# Tridecanoylglycine

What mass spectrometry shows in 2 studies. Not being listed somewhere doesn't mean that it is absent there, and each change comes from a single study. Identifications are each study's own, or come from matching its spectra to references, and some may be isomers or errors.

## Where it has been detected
fruit (Eriobotrya japonica): 1 study
cultured cells (Trypanosoma brucei brucei): 1 study

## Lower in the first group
cultured bloodstream-form Trypanosoma brucei brucei strain 427 cells; MIPS15 (1 µM, 5 h) vs DMSO: 3.1× (n=4)